# FAF2 (Fas associated factor family member 2), Equus caballus [ENSECAP00000010860]

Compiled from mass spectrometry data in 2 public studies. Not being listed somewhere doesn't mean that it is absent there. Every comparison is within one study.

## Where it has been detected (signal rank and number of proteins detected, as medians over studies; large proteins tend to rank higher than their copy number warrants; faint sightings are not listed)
- myofibroblasts [#1900 of 3200 (1 study)]
- left ventricle [#2300 of 4500 (1 study)]
- right atrium [#2600 of 4800 (1 study)]
- right ventricle [#2600 of 4600 (1 study)]
- left atrium [#2700 of 4500 (1 study)]